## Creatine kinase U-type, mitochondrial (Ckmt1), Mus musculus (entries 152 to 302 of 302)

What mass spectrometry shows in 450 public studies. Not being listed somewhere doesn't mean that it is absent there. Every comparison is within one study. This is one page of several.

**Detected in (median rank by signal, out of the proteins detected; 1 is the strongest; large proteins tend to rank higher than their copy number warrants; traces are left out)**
- Neuro-2a cells: rank 4000 of 7200 (2 studies, 3100 to 5000)
- IMG microglial cells: rank 5300 of 8100 (1 study)

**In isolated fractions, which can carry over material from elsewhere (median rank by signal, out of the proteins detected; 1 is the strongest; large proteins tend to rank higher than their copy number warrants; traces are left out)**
- brain and spinal cord, myelin: rank 15 of 4400 (1 study)
- brain, mitochondrial-derived vesicles: rank 7 of 330 (1 study)
- cerebral cortex, synaptic fraction: rank 16 of 1700 (1 study)
- prefrontal cortex, synaptic membranes: rank 26 of 3100 (1 study)
- striatum, synaptic mitochondria: rank 16 of 1000 (1 study)
- intestinal organoids, mitochondria: rank 28 of 2700 (1 study)
- brain, mitochondria: rank 31 of 2400 (3 studies, 15 to 180)
- hippocampus, P2 membrane fraction: rank 40 of 2900 (1 study)
- inferior colliculus, synaptosome-enriched P2 fraction: rank 52 of 4700 (1 study)
- hippocampus, synaptic membranes: rank 43 of 2900 (1 study)
- cerebellum, synaptic membranes: rank 45 of 3000 (1 study)
- hippocampus, synaptosomes: rank 52 of 3900 (6 studies, 16 to 110)
- synaptosomes: rank 41 of 2300 (2 studies, 25 to 57)
- cerebral cortex, synaptosomes: rank 68 of 6400 (2 studies, 66 to 71)
- striatum, synaptic membranes: rank 65 of 2700 (2 studies, 22 to 110)
- small intestine, extracellular vesicles: rank 38 of 900 (1 study)
- brain, membranes: rank 78 of 3700 (4 studies, 55 to 120)
- cerebral cortex, synaptoneurosomes: rank 98 of 5500 (2 studies, 49 to 150)
- feces, extracellular proteins (Mus musculus with microbial community): rank 28 of 370 (1 study)
- striatum, synaptosomes: rank 96 of 4300 (2 studies, 86 to 110)
- brain, synaptosomes: rank 66 of 1800 (1 study)
- brain, nucleus: rank 89 of 3100 (1 study)
- hippocampus, FACS-sorted mossy fiber synaptosomes: rank 80 of 2400 (1 study)
- brain, synaptic vesicles: rank 93 of 3100 (1 study)
- cortical neuron soma, soma: rank 130 of 5800 (1 study)
- brain, synaptoneurosomes: rank 130 of 4300 (1 study)
- striatum, crude synaptosomes: rank 64 of 830 (1 study)
- retina photoreceptor segments, photoreceptor segments: rank 120 of 3000 (1 study)
- cerebral cortex, cytosol: rank 220 of 8200 (1 study)
- spinal cord, insoluble fraction: rank 160 of 3800 (1 study)
- brain, myelin: rank 70 of 640 (5 studies, 23 to 270)
- brain, pericentric heterochromatin: rank 150 of 2800 (1 study)
- forebrain, integral membranes: rank 140 of 1900 (1 study)
- brain, extracellular vesicles: rank 130 of 1700 (4 studies, 66 to 690)
- striatum, extracellular vesicles: rank 97 of 790 (1 study)
- retina, membranes: rank 180 of 2600 (2 studies, 90 to 280)
- brain, amyloid plaques: rank 90 of 610 (1 study)
- hippocampus, soluble fraction: rank 150 of 1500 (1 study)
- cortical neuron neurites, neurites: rank 270 of 4500 (1 study)
- kidney tubular epithelial cells, mitochondria: rank 160 of 1400 (1 study)
- striatum synaptosomes, synaptosomes: rank 230 of 2500 (1 study)
- kidney, mitochondria: rank 230 of 1600 (1 study)
- cerebral cortex, synaptic membranes: rank 190 of 1100 (1 study)
- hippocampus, cytosol: rank 530 of 7800 (1 study)
- hippocampus, autophagic vesicles: rank 270 of 1800 (1 study)
- dental epithelium, nucleus: rank 320 of 2000 (1 study)
- intestine, integral membranes: rank 370 of 1900 (1 study)
- forebrain excitatory neurons, nucleus: rank 430 of 2100 (1 study)
- kidney, nuclear extract: rank 780 of 7200 (1 study)
- kidney, integral membranes: rank 430 of 1700 (1 study)
- retina outer nuclear layer, outer nuclear layer: rank 580 of 3200 (1 study)
- frontal cortex, synaptosomes: rank 590 of 3100 (1 study)
- brain microvessels, microvascular fragments: rank 1000 of 9100 (1 study)
- urinary bladder, integral membranes: rank 540 of 1800 (1 study)
- lung, nuclear extract: rank 2100 of 7400 (1 study)

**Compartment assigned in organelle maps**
- mitochondrion: E14TG2a cells

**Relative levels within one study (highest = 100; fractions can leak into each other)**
- kidney mitochondria 100, liver mitochondria 29, brown adipose tissue mitochondria 8, heart mitochondria 3
- blastocyst 100, morula 21
- right atrium 100, left atrium 30, left ventricle 11
- telencephalon 100, cerebellum 66, heart 54, skeletal muscle 44, down to spleen 17
- brain 100, kidney 24, liver 7
- intestinal villus 100, intestinal crypt (Paneth cell-enriched) 10, intestinal smooth muscle 5
- kidney 100, lung 15
- blastocyst 100, morula 31, 8-cell embryo 14, 4-cell embryo 8, down to MII oocytes 4
- brain 100, kidney 22, liver 12
- brain 100, stomach 79, skeletal muscle 67, large intestine 65, down to gonadal adipose tissue 1
- dorsal spinal cord 100, paw skin 42, dorsal root ganglion 35, sciatic nerve 9
- cone photoreceptors 100, retina 29, rod photoreceptors 27

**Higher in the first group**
- blastocysts from C57BL/6J female x PWK/PhJ male mice, cultured in vitro from 8-cell embryos vs full-grown oocytes of C57BL/6J female mice | blastocyst vs full-grown oocyte | quantified only in Blastocyst (n=2)
- single pre-implantation mouse embryos | mTOR inhibitor (5 days) vs normal E4.5 | 2x (n=4)
- cytoplasmic fraction of bone marrow cells from INR leukemic mice co-cultured with bone marrow endothelial cells | Compound 27 Elovl1 inhibitor (5 days) vs vehicle | 2.9x (n=3)
- brain of C57BL/6J mice | 4 weeks vs 1 week of age | 5.7x (n=9)
- cecum of adult female C57BL/6J mice | germ-free vs conventional microbiota | 1.5x (n=7)
- decellularized extracellular matrix of colon from mice | DSS colitis day 80 vs healthy | 2x (n=5)
- EpCAM+ colonic epithelial cells sorted from distal colon of C57BL/6 mice | C. rodentium-attached vs non-attached cells, wild-type infection at 6 dpi | 1.8x (n=3)
- EpCAM+ colonic epithelial cells sorted from distal colon of C57BL/6 mice | C. rodentium-attached vs non-attached cells, CRM12 infection at 6 dpi | 1.4x (n=3)
- cultured mouse cells with wild-type ZNG1 | Beng50 vs untreated, wild-type cells | quantified only in WT Beng50 (n=4)
- faeces of mice | 2'-fucosyllactose supplementation vs none, both on a high-fat diet | 2.9x (n=9)
- ultrapure mitochondria isolated from hearts of 17-week-old mice | Ssbp1 knockout vs control | 4.3x (n=5)
- mini-gut organoids grown from mouse Lgr5+ intestinal stem cells in Matrigel | differentiated enterocyte-like state (Wnt inhibition with IWP-2) vs crypt-like state (Wnt stimulation with CHIR99021) | 3x (n=3)
- mini-gut organoids grown in Matrigel from mouse Lgr5+ intestinal stem cells | differentiated (Wnt inhibition, IWP-2) vs crypt-like (Wnt stimulation, CHIR99021) | 3x (n=3)
- small intestinal organoids from VillinCreER T2 Cdk8 flox/flox Cdk19 knockout mice | 4-OHT-induced Cdk8 deletion (Cdk8/19 knockout) vs ethanol vehicle | 1.8x (n=3)
- kidney of C57BL/6J mice | 4 weeks vs 1 week of age | 2.9x (n=10)
- lung tissue of mice | bleomycin-induced fibrosis at day 28 vs healthy day 0 | 2.7x (n=4)
- lung of adult C57BL/6J mice | bleomycin (21 days) vs PBS, in wild type | 1.4x (n=3)
- mouse oocytes and preimplantation embryos | morula vs 8-cell embryo | 2.1x (n=3)
- neocortex lysate of CD-1 mice | E15.5 vs E14 | 2.8x (n=3)
- neocortex lysate of CD-1 mice | P0 vs E17 | 2x (n=3)
- mouse NIH 3T3 fibroblasts | 10% vs 1% fetal calf serum (48 h) | 24x (n=3)
- pancreatic islets of female mice | beta-cell Vps41 knockout vs floxed control | 1.9x (n=3)
- skeletal muscle of C57BL/6N mice | CAG-TFAM overexpression vs control | 2.4x (n=4)
- back skin of adult mice | imiquimod with vehicle gel vs vehicle gel only | 1.8x (n=6)

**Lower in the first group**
- membrane fraction of bone marrow cells from INR leukemic mice co-cultured with bone marrow endothelial cells | Compound 27 Elovl1 inhibitor (7 days) vs vehicle | 2.1x (n=3)
- cochleae of male BALB/c mice vs cochleae of adult male BALB/c mice | neonatal vs normal-hearing adult | 3x (n=3)
- colon of adult C57BL/6 mice | DSS-induced colitis vs healthy control | 2.1x (n=2)
- decellularized extracellular matrix of colon from mice | DSS colitis day 10 vs healthy | 2x (n=5)
- isolated colonic epithelial cells of mice | Citrobacter rodentium infection (14 days) vs uninfected, in Dhps floxed mice | 1.7x (n=4)
- EpCAM+ colonic epithelial cells sorted from distal colon of C57BL/6 mice | wild-type C. rodentium-attached cells (6 dpi) vs uninfected | 1.9x (n=3)
- EpCAM+ colonic epithelial cells sorted from distal colon of C57BL/6 mice | CRM12 C. rodentium-attached cells (6 dpi) vs uninfected | 1.8x (n=3)
- mouse embryonic stem cells (E14TG2a) differentiated towards epiblast-like cells | 24 h of epiblast-like cell induction vs untreated | 2.5x (n=4)
- mouse embryonic stem cells (E14TG2a) differentiated towards epiblast-like cells | 48 h of epiblast-like cell induction vs untreated | 15x (n=4)
- mouse embryonic stem cells (E14TG2a) differentiated towards epiblast-like cells | 72 h of epiblast-like cell induction vs untreated | 13x (n=4)
- mouse E14Tg2a embryonic stem cells | serum/LIF steady state vs 2iL ground state | 2.7x (n=3)
- mouse E14Tg2a embryonic stem cells | epiblast-like stem cells (72 h) vs 2iL ground state | 5.2x (n=3)
- mouse E14Tg2a embryonic stem cells | 2iL to serum/LIF for 1 day vs 2iL | 2x (n=3)
- mouse E14Tg2a embryonic stem cells | 2iL to serum/LIF for 3 days vs 2iL | 3.7x (n=3); this study has 4 more such comparisons
- epiblast-like cells differentiated for 48 h from mouse J1 embryonic stem cells vs naive mouse J1 embryonic stem cells cultured in 2i/LIF | epiblast-like cells (48 h differentiation) vs naive embryonic stem cells, both wild type | 11x (n=3)
- faeces of mice | high-fat diet vs control diet | 2.1x (n=9)
- mouse embryonic stem cell-derived gastruloids | 48 h vs 0 h | 1.8x (n=3)
- mouse embryonic stem cell-derived gastruloids | 72 h vs 0 h | 2x (n=3)
- mouse embryonic stem cell-derived gastruloids | 96 h vs 0 h | 1.7x (n=3)
- mouse embryonic stem cell-derived gastruloids | 120 h vs 0 h | 2.4x (n=3)
- intestinal epithelial cells isolated from the colon of mice | wild-type Citrobacter rodentium infection vs uninfected | 2.2x (n=2)
- kidney of adult mice | unilateral ureteral obstruction vs sham operation | 2x (n=5)
- mouse oocytes and preimplantation embryos | late 1-cell embryo vs MII oocyte | quantified only in MII oocyte (n=3)
- retinas of young adult C57BL/6J mice raised in the dark until P28 then in cyclic light | rd10 retinal degeneration vs wild type | 1.9x (n=6)
- retina of Oat mutant mouse line | Oat knockout vs heterozygous | 1.7x (n=4)
- sperm from the cauda epididymis of 8-week-old male mice | Tmem232 knockout vs wild type | 1.6x (n=3)
- urine of mice | 4 weeks of hormone pellet vs before treatment | 14x (n=8)

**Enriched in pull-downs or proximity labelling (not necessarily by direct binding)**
- biotin-labeled proteins enriched from mouse cerebellum after in vivo photo-proximity labeling with GRID2 nanobody Nb381-DBF and labeling reagent 2 | light irradiation (50 mA) vs 0 mA | 2x (n=2)
- TurboID streptavidin pull-downs from mouse embryonic fibroblast cells | TurboID pull-down vs general negative control | 3x (n=5)
- streptavidin pull-downs of mitochondrial proximity-labeled proteins from dissociated kidney cells of healthy C57BL/6 mice | photocatalyst CAT-S labeling vs no-catalyst control | 2.1x (n=3)

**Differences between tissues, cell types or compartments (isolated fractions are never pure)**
- Mus musculus | abscess interface vs cortex, 10 days post infection | quantified only in Cortex 10 dpi (n=2)
- Mus musculus brain | MDVs vs parental mitochondria, PINK1 wild-type | 4x higher (n=3)
- Mus musculus brain | MDVs vs parental mitochondria, PINK1 knockout | 3.2x higher (n=3)
- Mus musculus | brain capillary fraction vs whole brain lysate | 5.1x lower (n=4)
- Mus musculus | isolated brain endothelial cells vs full brain tissue | 8.7x lower (n=4)
- Mus musculus | cTECs vs mTECs | 3.2x lower (n=3)
- Mus musculus | distal vs proximal colon epithelium | 3.4x higher (n=4)
- Mus musculus | dorsal spinal cord vs dorsal root ganglia | 2.8x higher (n=6)
- laser-capture microdissected regions of mouse small intestine | crypt region (Paneth cell-enriched) vs villi | 10x lower (n=3)
- Mus musculus mitochondria | kidney vs liver | 2.8x higher (n=5)
- Mus musculus | kidney vs brain | 4.3x lower (n=2)
- Mus musculus | kidney vs brain | 4.5x lower (n=2)
- Mus musculus nuclear extract | kidney vs liver, ZT4 | quantified only in Kidney ZT4 (n=3)
- Mus musculus nuclear extract | kidney vs liver, ZT7 | 18x higher (n=3)
- Mus musculus nuclear extract | kidney vs liver, ZT10 | 6.6x higher (n=3)
- Mus musculus | abscess vs cortex, 4 days post infection | 4.4x lower (n=3)
- Mus musculus | abscess vs cortex, 10 days post infection | 8.2x lower (n=2)
- Mus musculus | Lgr5-high cells vs Lgr5-low cells | 2.7x lower (n=12)
- Mus musculus mitochondria | liver vs heart | 9.5x higher (n=5)
- Mus musculus | liver vs brain | 14x lower (n=2)
- Mus musculus | liver vs brain | 8.4x lower (n=2)
- Mus musculus | lung vs kidney | 8x lower (n=3)
- Mus musculus nuclear extract | lung vs liver, ZT7 | 4.5x higher (n=3)
- Mus musculus | pDC vs cDC1 | 6.2x lower (n=4)
- Mus musculus | pDC vs cDC2 | 3.2x lower (n=4)
- Mus musculus | outer nuclear layer vs photoreceptor segments, in control mice | 6.4x lower (n=6)
- Mus musculus | epithelial cell-enriched fraction vs whole jejunum tissue | 3x higher (n=9)